Chaetomium thermophilum CTHT_0018780 – Uncharacterized protein

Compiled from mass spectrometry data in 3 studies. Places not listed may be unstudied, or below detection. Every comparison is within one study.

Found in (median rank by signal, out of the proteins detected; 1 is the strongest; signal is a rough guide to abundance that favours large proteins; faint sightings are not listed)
cultured cells — rank 480 of 5000 (1 study)
mycelium — rank 910 of 3700 (1 study)

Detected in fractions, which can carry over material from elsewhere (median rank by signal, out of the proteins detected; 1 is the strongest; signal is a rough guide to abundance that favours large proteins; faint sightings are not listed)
cultured cells, high-molecular-weight SEC fractions — rank 650 of 3000 (1 study)